== SPCC364.06, Putative nucleosome assembly protein C364.06, Schizosaccharomyces pombe ==

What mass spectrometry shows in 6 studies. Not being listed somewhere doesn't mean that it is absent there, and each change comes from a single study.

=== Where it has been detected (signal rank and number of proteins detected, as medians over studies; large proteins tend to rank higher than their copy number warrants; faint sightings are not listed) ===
- cultured cells: #270 of 1800 (4 studies, 130 to 420)

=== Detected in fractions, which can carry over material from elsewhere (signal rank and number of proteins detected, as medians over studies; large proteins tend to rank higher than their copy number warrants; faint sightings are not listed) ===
- cultured cells, culture medium: #590 of 2800 (1 study)

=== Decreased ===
- phosphate-free medium for 8 h vs before starvation — Schizosaccharomyces pombe whole-cell lysates — 1.9×
- phosphate-free medium for 12 h vs before starvation — Schizosaccharomyces pombe whole-cell lysates — 2.7×
- phosphate-free medium for 24 h vs before starvation — Schizosaccharomyces pombe whole-cell lysates — 3.6×
- phosphate starvation for 12 h vs phosphate-replete medium — culture medium of Schizosaccharomyces pombe cells grown in defined synthetic medium for 12 h — 1.7× (n=3)